GPAT2, Glycerol-3-phosphate acyltransferase 2, mitochondrial, Homo sapiens

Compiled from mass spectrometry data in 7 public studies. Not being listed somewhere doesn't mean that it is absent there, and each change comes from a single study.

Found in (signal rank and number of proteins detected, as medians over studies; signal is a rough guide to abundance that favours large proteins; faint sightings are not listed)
testis	no. 3500 of 5700 (1 study)
HT-29 cells	no. 4600 of 7500 (1 study)
HCT116 cells	no. 5000 of 7700 (4 studies, 2800 to 7400)

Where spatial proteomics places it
mitochondrion	NCI-H1975 cells, NCI-H727 cells